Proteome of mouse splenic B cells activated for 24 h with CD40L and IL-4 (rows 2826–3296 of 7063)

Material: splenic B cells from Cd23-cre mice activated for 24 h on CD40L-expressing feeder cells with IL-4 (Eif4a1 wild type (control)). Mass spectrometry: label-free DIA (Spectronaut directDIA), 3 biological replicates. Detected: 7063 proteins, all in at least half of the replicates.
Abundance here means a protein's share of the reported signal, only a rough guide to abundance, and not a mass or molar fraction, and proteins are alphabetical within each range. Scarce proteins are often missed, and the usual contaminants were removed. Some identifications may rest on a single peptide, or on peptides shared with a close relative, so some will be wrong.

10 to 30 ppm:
* Aaas [P58742]
* Abraxas2 [Q3TCJ1]
* Acap2 [Q6ZQK5]
* Acot13 [Q9CQR4]
* Acox3 [Q9EPL9]
* Acsl1 [P41216]
* Acsl3 [Q9CZW4]
* Adss1 [P28650]
* Aebp2 [Q9Z248]
* Afg3l1 [Q920A7]
* Akt1 [P31750]
* Aldh1b1 [Q9CZS1]
* Alg5 [Q9DB25]
* Alkbh5 [Q3TSG4]
* Alpl [P09242]
* Anapc2 [Q8BZQ7]
* Anapc4 [Q91W96]
* Ankrd52 [Q8BTI7]
* Anxa1 [P10107]
* Ap2s1 [P62743]
* Apip [Q9WVQ5]
* Araf [P04627]
* Arfgap1 [Q9EPJ9]
* Arl2 [Q9D0J4]
* Armc6 [Q8BNU0]
* Armt1 [A6H630]
* Ascc2 [Q91WR3]
* Asf1a [Q9CQE6]
* Ate1 [Q9Z2A5]
* Atf7ip [Q7TT18]
* Atg7 [Q9D906]
* Atl2 [Q6PA06]
* Atp6v1f [Q9D1K2]
* Atp6v1g1 [Q9CR51]
* Aurkb [O70126]
* Aven [Q9D9K3]
* Babam2 [Q8K3W0]
* Bag1 [Q60739]
* Bag5 [Q8CI32]
* Bcat1 [P24288]
* Bcl7c [O08664]
* Bcs1l [Q9CZP5]
* Bdh1 [Q80XN0]
* Brd3 [Q8K2F0]
* Bud13 [Q8R149]
* Cactin [Q9CS00]
* Cand2 [Q6ZQ73]
* Carmil2 [Q3V3V9]
* Casp6 [O08738]
* Ccdc134 [Q8C7V8]
* Ccdc137 [Q8R0K4]
* Ccdc25 [Q78PG9]
* Ccdc50 [Q810U5]
* Cd69 [P37217]
* Cd83 [O88324]
* Cdc27 [A2A6Q5]
* Cdk13 [Q69ZA1]
* Cdk17 [Q8K0D0]
* Cdk5 [P49615]
* Cds2 [Q99L43]
* Cep170 [Q6A065]
* Cetn2 [Q9R1K9]
* Cetn3 [O35648]
* Chd1l [Q9CXF7]
* Chd2 [E9PZM4]
* Chmp1a [Q921W0]
* Clp1 [Q99LI9]
* Cltb [Q6IRU5]
* Cmas [Q99KK2]
* Cnot11 [Q9CWN7]
* Cnot7 [Q60809]
* Cnpy2 [Q9QXT0]
* Cnpy3 [Q9DAU1]
* Cobll1 [Q3UMF0]
* Cog1 [Q9Z160]
* Cog5 [Q8C0L8]
* Cog7 [Q3UM29]
* Colgalt1 [Q8K297]
* Commd10 [Q8JZY2]
* Commd3 [Q63829]
* Comt [O88587]
* Cpsf4 [Q8BQZ5]
* Crebrf [Q8CDG5]
* Cryl1 [Q99KP3]
* Csrp1 [P97315]
* Ctdspl2 [Q8BG15]
* Cutc [Q9D8X1]
* Cyp20a1 [Q8BKE6]
* Cyria [Q8BHZ0]
* D8Ertd738e [Q8R1F0]
* Dbr1 [Q923B1]
* Dcun1d1 [Q9QZ73]
* Ddrgk1 [Q80WW9]
* Ddx55 [Q6ZPL9]
* Dffb [O54788]
* Dgcr8 [Q9EQM6]
* Dhcr7 [O88455]
* Dhrs7b [Q99J47]
* Diablo [Q9JIQ3]
* Dnaaf5 [B9EJR8]
* Dohh [Q99LN9]
* Dph1 [Q5NCQ5]
* Dph2 [Q9CR25]
* Dtx3l [Q3UIR3]
* Dync1li2 [Q6PDL0]
* E2f4 [Q8R0K9]
* Ehmt2 [Q9Z148]
* Eif2d [Q61211]
* Elp4 [Q9ER73]
* Emc3 [Q99KI3]
* Emc4 [Q9CZX9]
* Emc7 [Q9EP72]
* Eml2 [Q7TNG5]
* Eral1 [Q9CZU4]
* Ercc3 [P49135]
* Ercc6l [Q8BHK9]
* Ergic1 [Q9DC16]
* Ero1b [Q8R2E9]
* Etnk1 [Q9D4V0]
* Exoc2 [Q9D4H1]
* Eya3 [P97480]
* Fam32a [Q9CR80]
* Fam3c [Q91VU0]
* Fdft1 [P53798]
* Flad1 [Q8R123]
* Fpgs [P48760]
* Fxr2 [Q9WVR4]
* Fyttd1 [Q91Z49]
* Gatd1 [Q8BFQ8]
* Git1 [Q68FF6]
* Glmn [Q8BZM1]
* Gmds [Q8K0C9]
* Gmpr2 [Q99L27]
* Gne [Q91WG8]
* Gnl1 [P36916]
* Golga2 [Q921M4]
* Gpn3 [Q9D3W4]
* Gpr183 [Q3U6B2]
* Grap2 [O89100]
* Grk6 [O70293]
* Grsf1 [Q8C5Q4]
* Gsdmd [Q9D8T2]
* Gsk3a [Q2NL51]
* Gss [P51855]
* Gtf3c3 [Q3TMP1]
* Gtf3c4 [Q8BMQ2]
* Gtf3c5 [Q8R2T8]
* Guk1 [Q64520]
* Gyg1 [Q9R062]
* Hars2 [Q99KK9]
* Helb [Q6NVF4]
* Hltf [Q6PCN7]
* Hsdl2 [Q2TPA8]
* Hspa2 [P17156]
* Hypk [Q9CR41]
* Idh1 [O88844]
* Ifi211 [P0DOV1]
* Ifrd2 [Q9D8U0]
* Ints11 [Q9CWS4]
* Ints2 [Q80UK8]
* Iqsec1 [Q8R0S2]
* Isg15 [Q64339]
* Itga4 [Q00651]
* Ivns1abp [Q920Q8]
* Jade2 [Q6ZQF7]
* Jund [P15066]
* Kansl1 [Q80TG1]
* Kat8 [Q9D1P2]
* Kcnab2 [P62482]
* Kgd4 [Q9CQX8]
* Kif15 [Q6P9L6]
* Kin [Q8K339]
* Klhl11 [Q8CE33]
* Lactb2 [Q99KR3]
* Lamtor3 [O88653]
* Lancl2 [Q9JJK2]
* Ldlr [P35951]
* Lemd3 [Q9WU40]
* Leo1 [Q5XJE5]
* Limd1 [Q9QXD8]
* Lpcat3 [Q91V01]
* Lrch1 [P62046]
* Lrch3 [Q8BVU0]
* Lrpap1 [P55302]
* Lrrc41 [Q8K1C9]
* Magt1 [Q9CQY5]
* Map2k3 [O09110]
* Mapk14 [P47811]
* Max [P28574]
* Mccc1 [Q99MR8]
* Mcm3ap [Q9WUU9]
* Meaf6 [Q2VPQ9]
* Med1 [Q925J9]
* Med17 [Q8VCD5]
* Men1 [O88559]
* Mettl2 [Q8BMK1]
* Mff [Q6PCP5]
* Mink1 [Q9JM52]
* Mlh1 [Q9JK91]
* Mob4 [Q6PEB6]
* Mpc2 [Q9D023]
* Mphosph6 [Q9D1Q1]
* Mpp1 [P70290]
* Mrpl16 [Q99N93]
* Mrpl22 [Q8BU88]
* Mrpl23 [O35972]
* Mrpl24 [Q9CQ06]
* Mrpl28 [Q9D1B9]
* Mrpl3 [Q99N95]
* Mrpl47 [Q8K2Y7]
* Mrpl49 [Q9CQ40]
* Mrps15 [Q9DC71]
* Mrps16 [Q9CPX7]
* Mrps2 [Q924T2]
* Mrps26 [Q80ZS3]
* Mrps28 [Q9CY16]
* Mrps31 [Q61733]
* Mrps35 [Q8BJZ4]
* Mrps7 [Q80X85]
* Mrrf [Q9D6S7]
* Msi2 [Q920Q6]
* Msmo1 [Q9CRA4]
* Mtmr2 [Q9Z2D1]
* Mtmr3 [Q8K296]
* Mtpap [Q9D0D3]
* Mtr [A6H5Y3]
* Mtx2 [O88441]
* Myd88 [P22366]
* Myl12a [Q6ZWQ9]
* Naa40 [Q8VE10]
* Nacc1 [Q7TSZ8]
* Napg [Q9CWZ7]
* Nbn [Q9R207]
* Ncapg [E9PWG6]
* Ncaph [Q8C156]
* Ncoa3 [O09000]
* Ndc1 [Q8VCB1]
* Ndrg3 [Q9QYF9]
* Ndufb6 [Q3UIU2]
* Ndufs5 [Q99LY9]
* Ndufs8 [Q8K3J1]
* Nedd4l [Q8CFI0]
* Nedd9 [O35177]
* Nek7 [Q9ES74]
* Nfatc1 [O88942]
* Nfatc2ip [O09130]
* Nfil3 [O08750]
* Nfs1 [Q9Z1J3]
* Nit1 [Q8VDK1]
* Nkrf [Q8BY02]
* Nol12 [Q8BG17]
* Nrbp1 [Q99J45]
* Nrm [Q8VC65]
* Nsun7 [Q14AW5]
* Nt5dc1 [Q8C5P5]
* Ntmt1 [Q8R2U4]
* Nudt16 [Q6P3D0]
* Nudt3 [Q9JI46]
* Oard1 [Q8R5F3]
* Orc1 [Q9Z1N2]
* Orc2 [Q60862]
* Orc3 [Q9JK30]
* Otud6b [Q8K2H2]
* Oxa1l [Q8BGA9]
* Ig kappa chain V-II region 26-10 (P01631)
* Pam16 [Q9CQV1]
* Papss1 [Q60967]
* Parg [O88622]
* Parp2 [O88554]
* Pcbd2 [Q9CZL5]
* Pdcd2 [P46718]
* Pdlim2 [Q8R1G6]
* Pdpk1 [Q9Z2A0]
* Pex14 [Q9R0A0]
* Pfkfb3 [A0A0A6YY64]
* Pgm3 [Q9CYR6]
* Phf23 [Q8BSN5]
* Phf8 [Q80TJ7]
* Pigt [Q8BXQ2]
* Pih1d1 [Q9CQJ2]
* Pip4k2a [O70172]
* Pithd1 [Q8BWR2]
* Plac8 [Q9JI48]
* Pmvk [Q9D1G2]
* Pofut1 [Q91ZW2]
* Polb [Q8K409]
* Polr1f [Q78WZ7]
* Polr2l [P62876]
* Polr3b [P59470]
* Polr3e [Q9CZT4]
* Pou2f1 [P25425]
* Ppcs [Q8VDG5]
* Ppox [P51175]
* Ppp1r14b [Q62084]
* Ppp1r2 [Q9DCL8]
* Ppp2r5a [Q6PD03]
* Prcc [Q9EQC8]
* Prkrip1 [Q9CWV6]
* Prmt7 [Q922X9]
* Prpf18 [Q8BM39]
* Prxl2a [Q9CYH2]
* Psmd10 [Q9Z2X2]
* Psme4 [Q5SSW2]
* Ptbp2 [Q91Z31]
* Ptgr2 [Q8VDQ1]
* Pus7l [Q8CE46]
* Qtrt1 [Q9JMA2]
* Qtrt2 [B8ZXI1]
* Rab27a [Q9ERI2]
* Rab9a [Q9R0M6]
* Rabgap1 [A2AWA9]
* Rabgap1l [A6H6A9]
* Rabgef1 [Q9JM13]
* Rala [P63321]
* Ralgps2 [Q9ERD6]
* Ranbp9 [P69566]
* Rap1a [P62835]
* Rasa2 [P58069]
* Rassf4 [Q8CB96]
* Rbm38 [Q62176]
* Rbm4b [Q8VE92]
* Rbx1 [P62878]
* Rcn2 [Q8BP92]
* Rcor1 [Q8CFE3]
* Relb [Q04863]
* Rfx1 [P48377]
* Rfx5 [Q9JL61]
* Rheb [Q921J2]
* Rida [P52760]
* Rmi2 [Q3UPE3]
* Rnaseh2c [Q9CQ18]
* Rpa3 [Q9CQ71]
* Rpp38 [Q80UU2]
* Rpp40 [Q8R1F9]
* Rps6ka5 [Q8C050]
* Rpusd2 [Q149F1]
* Rraga [Q80X95]
* Saal1 [Q9D2C2]
* Sap130 [Q8BIH0]
* Sbf1 [Q6ZPE2]
* Scfd2 [Q8BTY8]
* Scrn2 [Q8VCA8]
* Scyl1 [Q9EQC5]
* Scyl2 [Q8CFE4]
* Sdr39u1 [Q5M8N4]
* Sec11c [Q9D8V7]
* Sec23a [Q01405]
* Sec24a [Q3U2P1]
* Sec62 [Q8BU14]
* Selenot [P62342]
* Senp7 [Q8BUH8]
* Sephs2 [P97364]
* Setd1a [E9PYH6]
* Setd2 [E9Q5F9]
* Setd3 [Q91WC0]
* Sf3b5 [Q923D4]
* Sfswap [Q3USH5]
* Sh3bp1 [P55194]
* Slc25a22 [Q9D6M3]
* Slc2a6 [Q3UDF0]
* Slc7a6os [Q7TPE5]
* Slirp [Q9D8T7]
* Slu7 [Q8BHJ9]
* Smad2 [Q62432]
* Smarcad1 [Q04692]
* Smarcal1 [Q8BJL0]
* Smg8 [Q8VE18]
* Smg9 [Q9DB90]
* Smyd5 [Q3TYX3]
* Snx17 [Q8BVL3]
* Snx20 [Q9D2Y5]
* Snx29 [Q9D3S3]
* Snx8 [Q8CFD4]
* Sp140 [Q6NSQ5]
* Spcs1 [Q9D958]
* Spen [Q62504]
* Spout1 [Q3UHX9]
* Spryd4 [Q91WK1]
* Sptlc2 [P97363]
* Srcap [A0A087WNL7]
* Srek1 [Q8BZX4]
* Srfbp1 [Q9CZ91]
* Srp9 [P49962]
* Stard4 [Q99JV5]
* Stat2 [Q9WVL2]
* Stat4 [P42228]
* Stk38 [Q91VJ4]
* Strn4 [P58404]
* Stub1 [Q9WUD1]
* Stx5 [Q8K1E0]
* Surf2 [P09926]
* Synrg [Q5SV85]
* Syvn1 [Q9DBY1]
* Taf5 [Q8C092]
* Taf9b [Q6NZA9]
* Tamm41 [Q3TUH1]
* Tasor [Q69ZR9]
* Tbc1d10c [Q8C9V1]
* Tbcc [Q8VCN9]
* Tbce [Q8CIV8]
* Tbl1x [Q9QXE7]
* Tcirg1 [Q9JHF5]
* Telo2 [Q9DC40]
* Tent4b [Q68ED3]
* Terf2 [O35144]
* Terf2ip [Q91VL8]
* Tfeb [Q9R210]
* Tgs1 [Q923W1]
* Themis2 [Q91YX0]
* Thoc3 [Q8VE80]
* Timm17b [Q9Z0V7]
* Timm29 [Q8BGX2]
* Timm9 [Q9WV98]
* Tmco1 [Q921L3]
* Tmed7 [D3YZZ5]
* Tmem167a [Q9CR64]
* Tmem209 [Q8BRG8]
* Tnpo2 [Q99LG2]
* Tom1 [O88746]
* Tomm7 [Q9D173]
* Tpx2 [A2APB8]
* Tradd [Q3U0V2]
* Traf3ip3 [Q8C0G2]
* Trappc8 [A0A286YCX6]
* Trim56 [Q80VI1]
* Trip13 [Q3UA06]
* Trp53i11 [Q4QQM4]
* Tsc22d4 [Q9EQN3]
* Tsr2 [Q8C8T8]
* Ttc1 [Q91Z38]
* Tubb3 [Q9ERD7]
* Tubgcp2 [Q921G8]
* Twf1 [Q91YR1]
* Uba3 [Q8C878]
* Ube3c [Q80U95]
* Uckl1 [Q91YL3]
* Upf3b [Q3ULL6]
* Uqcrh [P99028]
* Urod [P70697]
* Usp3 [Q91W36]
* Utp23 [Q9CX11]
* Vamp7 [P70280]
* Vamp8 [O70404]
* Vipas39 [Q8BGQ1]
* Vps13a [Q5H8C4]
* Vps13c [Q8BX70]
* Vps18 [Q8R307]
* Vps33a [Q9D2N9]
* Vps39 [Q8R5L3]
* Vps41 [Q5KU39]
* Vps45 [P97390]
* Vps4a [Q8VEJ9]
* Vps53 [Q8CCB4]
* Vwa5a [Q99KC8]
* Vwa8 [Q8CC88]
* Wbp4 [Q61048]
* Wdr37 [Q8CBE3]
* Wdr48 [Q8BH57]
* Wdr76 [A6PWY4]
* Wdr91 [Q7TMQ7]
* Xpo6 [Q924Z6]
* Xrn1 [P97789]
* Yrdc [Q3U5F4]
* Zbtb8os [Q505B7]
* Zfp36l1 [P23950]
* Zmat2 [Q9CPW7]
* Znf326 [O88291]
* Znf512 [Q69Z99]
* Znf592 [Q8BHZ4]
* Znf706 [Q9D115]
* Znfx1 [Q8R151]